## Saccharomyces cerevisiae RPN2 26S proteasome regulatory subunit RPN2

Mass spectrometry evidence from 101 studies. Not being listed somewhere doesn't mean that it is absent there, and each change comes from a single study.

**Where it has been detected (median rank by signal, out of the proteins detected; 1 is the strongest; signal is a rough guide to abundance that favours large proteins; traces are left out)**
meiotic cells  rank 170 of 2600 (1 study)
cultured cells  rank 390 of 2900 (88 studies, middle half 300 to 540)
colonies  rank 700 of 2500 (1 study)

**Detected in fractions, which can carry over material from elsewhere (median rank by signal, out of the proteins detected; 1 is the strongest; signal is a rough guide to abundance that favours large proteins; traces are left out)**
cultured cells, crude membranes  rank 90 of 3500 (1 study)
cultured cells, ribosomes  rank 180 of 1900 (1 study)
cultured cells, insoluble fraction  rank 290 of 3000 (2 studies)
cultured cells, vacuoles  rank 200 of 1200 (2 studies, 200 to 210)
cultured cells, chromatin  rank 400 of 4300 (2 studies, 360 to 440)
cultured cells, soluble fraction  rank 390 of 2700 (3 studies, 380 to 610)
cultured cells, monosome fraction F1  rank 290 of 1000 (1 study)
cultured cells, nucleus  rank 660 of 3400 (2 studies, 320 to 990)
cultured cells, cytosol  rank 680 of 2600 (1 study)
cultured cells, mitochondria  rank 990 of 3500 (2 studies, 810 to 1200)

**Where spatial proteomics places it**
proteasome  yeast cells

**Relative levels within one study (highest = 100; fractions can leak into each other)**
fractions of cultured cells: whole 100, crude membranes 71, ER membranes, Rtn1 immunoisolation 46, carbonate-washed membranes 20
fractions of cultured cells: cytosol 100, 1,000 g pellet 58, 3,000 g pellet 49, 6,000 g pellet 38, down to 24,000 g pellet 27

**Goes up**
42 °C for 30 min then recovery at 25 °C vs 25 °C [soluble fraction of Saccharomyces cerevisiae cultures]: 1.6-fold (n=3)
nitrogen limitation (C/N 50) vs carbon limitation [Saccharomyces cerevisiae chemostat cultures at dilution rate 0.2 per hour]: 1.4-fold (n=2)
Zeocin vs untreated, in wild-type cells [chromatin fraction of alpha-factor G1-arrested Saccharomyces cerevisiae cells]: 1.4-fold (n=3)

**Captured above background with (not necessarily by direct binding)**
wild-type uS5-FTP pull-down vs FTP alone [FTP affinity purifications from Saccharomyces cerevisiae cells]: quantified only in uS5 wild type (n=4)
His-Hsc82 pull-down vs untagged strain pull-down [cobalt-affinity pull-downs from UV-irradiated Saccharomyces cerevisiae W303 cells]: 2-fold (n=3)
Mcm4-GFP pull-down vs untagged control, both untreated [GFP-trap pull-downs from Saccharomyces cerevisiae W303 cells]: 5.8-fold (n=4)
Mcm4-GFP pull-down vs untagged control, both with MMS [GFP-trap pull-downs from Saccharomyces cerevisiae W303 cells]: 3.3-fold (n=3)

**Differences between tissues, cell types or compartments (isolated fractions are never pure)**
pellet vs supernatant fraction, unstressed [high-speed sedimentation fractions of cross-linked lysate of Saccharomyces cerevisiae cells expressing Myc-tagged Tpk3]: 8.3-fold lower (n=3)
Elo3-isolated ER membranes vs whole cell lysate [Saccharomyces cerevisiae cells expressing Elo3 bait grown in SCD complete medium]: 2.8-fold lower (n=3)
Rtn1-isolated ER membranes vs whole cell lysate [Saccharomyces cerevisiae cells expressing Rtn1 bait grown in SCD complete medium]: 3-fold lower (n=3)